Protein CDV3 homolog (Cdv3) in Rattus norvegicus

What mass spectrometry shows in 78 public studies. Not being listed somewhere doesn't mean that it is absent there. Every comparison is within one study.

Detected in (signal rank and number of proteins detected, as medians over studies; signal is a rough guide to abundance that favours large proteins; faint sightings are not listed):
oligodendrocyte precursor cells	rank 310 of 3400 (1 study)
PC12 cells	rank 490 of 3600 (3 studies, 360 to 930)
spleen	rank 470 of 2600 (1 study)
RCS cells	rank 610 of 3400 (1 study)
thymus	rank 730 of 3800 (1 study)
medial prefrontal cortex	rank 880 of 4500 (1 study)
cardiac fibroblasts	rank 750 of 2800 (1 study)
visual cortex	rank 630 of 1900 (1 study)
cardiomyocytes	rank 950 of 4000 (3 studies, 480 to 1000)
bone marrow mesenchymal stromal cells	rank 1300 of 7300 (1 study)
cultured neuronal cells	rank 1200 of 6300 (1 study)
ependymal cells	rank 530 of 1100 (1 study)
testis	rank 890 of 3000 (4 studies, 710 to 1200)
heart	rank 930 of 3200 (10 studies, middle half 630 to 1400)
INS-1 832/13 cells	rank 960 of 3200 (1 study)
heart primordium	rank 1400 of 7200 (1 study)
spermatids	rank 1100 of 4200 (1 study)
Sertoli cells	rank 1200 of 4400 (1 study)
astrocytes	rank 1100 of 3700 (1 study)
submandibular gland	rank 1200 of 4700 (1 study)
cortical neurons	rank 1300 of 4700 (1 study)
spermatocytes	rank 1200 of 4300 (1 study)
primitive heart tube	rank 1600 of 7100 (1 study)
left ventricle	rank 1500 of 5400 (1 study)
glomerulus	rank 1600 of 6200 (1 study)
hippocampus	rank 1500 of 4800 (7 studies, 950 to 1900)
medial amygdala	rank 1500 of 4500 (1 study)
muscle	rank 860 of 1400 (1 study)
right ventricle	rank 1700 of 5300 (1 study)
kidney	rank 1500 of 4000 (6 studies, 920 to 3900)
primary hepatocytes	rank 1100 of 2200 (1 study)
heart left ventricle	rank 1400 of 3400 (3 studies, 850 to 2100)
liver	rank 1400 of 3300 (10 studies, middle half 910 to 1700)
right atrium	rank 1900 of 5700 (1 study)
kidney tubules	rank 1900 of 5900 (1 study)
frontal cortex	rank 1900 of 5800 (2 studies, 1800 to 2000)
brain	rank 1500 of 3000 (8 studies, middle half 1300 to 1600)
heart ventricle	rank 1300 of 2100 (1 study)
lung	rank 2000 of 5100 (3 studies, 1000 to 2000)
skeletal muscle	rank 1400 of 2600 (2 studies, 900 to 1900)
INS-1E cells	rank 2800 of 10000 (1 study)
left atrium	rank 2100 of 5600 (1 study)
ovary	rank 1400 of 2400 (1 study)
neurointermediate lobe of pituitary	rank 2500 of 7400 (2 studies, 2000 to 3000)
nucleus accumbens	rank 2300 of 5900 (2 studies, 1800 to 2800)
cerebellar white matter	rank 2200 of 4900 (1 study)
cerebral cortex	rank 2100 of 3900 (1 study)
atrial cardiomyocytes	rank 2300 of 4400 (1 study)
neocortex	rank 2000 of 3300 (1 study)
spinal cord	rank 2800 of 5500 (4 studies, 1600 to 3800)
lateral septum	rank 2300 of 3800 (1 study)
prostate	rank 2400 of 3900 (1 study)
cerebellum molecular layer	rank 2700 of 5100 (1 study)
INS-1 cells	rank 2800 of 5000 (1 study)

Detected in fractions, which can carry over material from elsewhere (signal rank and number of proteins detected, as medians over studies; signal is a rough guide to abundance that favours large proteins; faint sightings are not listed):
INS-1E cells, cytoplasm	rank 1200 of 6800 (1 study)

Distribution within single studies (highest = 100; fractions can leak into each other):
liver 100, spleen 88, heart 81, testis 64, down to lung 31
testis 100, kidney 56, lung 49, skeletal muscle 47
tumor cell spheroids 100, angiotumoroids 67, microvascular fragment spheroids 46
fractions of INS-1E cells: cytoplasm 100, whole 24, membranes 2

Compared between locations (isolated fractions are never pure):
Rattus norvegicus; brain vs liver: 1.6x lower (n=3)
femoral bone tissue of rats; defect callus with scaffold vs contralateral bone, diabetic rats, 21 days: 3.4x higher (n=4)
Rattus norvegicus INS-1E cells; cytoplasm vs total lysate: 3x higher (n=3)
Rattus norvegicus INS-1E cells; membrane fraction vs total lysate: 16x lower (n=3)
Rattus norvegicus; kidney vs liver: 2x lower (n=3)
heart tissue of rats; left atrium vs left ventricle: 2.1x lower (n=3)
Rattus norvegicus; liver vs brain: 2.2x higher (n=8, technical repeats)
Rattus norvegicus; skeletal muscle vs heart: 2x lower (n=8, technical repeats)
Rattus norvegicus; testis vs kidney: 1.8x higher (n=4)

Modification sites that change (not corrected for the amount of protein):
S51 phosphorylation (Q5XIM5): differentiated rat L6 myotubes; hyperosmotic stress vs untreated: 2.4x lower (n=3)
S8 phosphorylation (Q5XIM5): differentiated rat L6 myotubes; hyperosmotic stress vs untreated: 12x higher (n=3)
S90 phosphorylation (Q5XIM5): differentiated rat L6 myotubes; hyperosmotic stress vs untreated: 2.5x higher (n=3)
T205 phosphorylation (Q5XIM5): differentiated rat L6 myotubes; aripiprazole vs untreated: quantified only in aripiprazole (n=4)